== glnE (Bifunctional glutamine synthetase adenylyltransferase/adenylyl-removing enzyme), Escherichia coli ==

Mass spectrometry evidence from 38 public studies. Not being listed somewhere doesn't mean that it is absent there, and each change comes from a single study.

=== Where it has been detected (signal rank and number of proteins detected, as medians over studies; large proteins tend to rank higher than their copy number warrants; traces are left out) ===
* cultured cells (Escherichia coli with Escherichia virus T7) [rank 600 of 2700 (1 study)]
* cultured cells [rank 1000 of 2000 (35 studies, middle half 800 to 1300)]
* cultured cells (Escherichia coli with Piromyces finnis) [rank 930 of 1600 (1 study)]
* biofilm [rank 1400 of 2400 (1 study)]
* cultured cells (Escherichia coli with Escherichia phage hildybeyeler) [rank 1600 of 2400 (1 study)]

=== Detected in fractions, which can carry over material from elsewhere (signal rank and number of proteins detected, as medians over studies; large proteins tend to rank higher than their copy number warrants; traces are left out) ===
* cultured cells, protein aggregates [rank 200 of 2400 (1 study)]

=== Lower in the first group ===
* periplasmic hGH production (Hbp signal peptide) vs empty vector [Escherichia coli W3110 Δrha cells carrying a rhamnose-inducible expression vector, grown in LB]: 2.3x (n=3)
* periplasmic hGH production (OmpA signal peptide) vs empty vector [Escherichia coli W3110 Δrha cells carrying a rhamnose-inducible expression vector, grown in LB]: 1.5x (n=3)
* sdsR deletion vs wild type [Escherichia coli K-12 MG1655 cells grown in Gutnick minimal medium and nitrogen-starved for 24 h]: 1.4x (n=3)
* mnmA deletion vs wild type [Escherichia coli BW25113 cells grown anaerobically in LB with nitrate]: 1.7x (n=3)
* corramycin (0.125x MIC) vs DMSO [Escherichia coli ATCC 25922 cells grown in LB to early stationary phase]: 1.6x (n=4)